Putative multidrug export ATP-binding/permease protein SAOUHSC_02003 (SAOUHSC_02003) in Staphylococcus aureus

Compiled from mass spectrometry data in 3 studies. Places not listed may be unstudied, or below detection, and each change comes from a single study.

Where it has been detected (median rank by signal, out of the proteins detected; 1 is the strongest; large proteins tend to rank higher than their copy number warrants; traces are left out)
cultured cells	#1100 of 1800 (1 study)

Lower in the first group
monensin-resistant mutant 2 vs susceptible parent strain [Staphylococcus aureus USA300 JE2 strains grown in Mueller-Hinton broth]: 1.3x (n=2)
monensin-resistant mutant 4 vs susceptible parent strain [Staphylococcus aureus USA300 JE2 strains grown in Mueller-Hinton broth]: 1.4x (n=2)
3.13 µM I16 vs DMSO, stationary phase [Staphylococcus aureus NCTC 8325 cultures in stationary growth phase]: quantified only in DMSO stationary (n=3)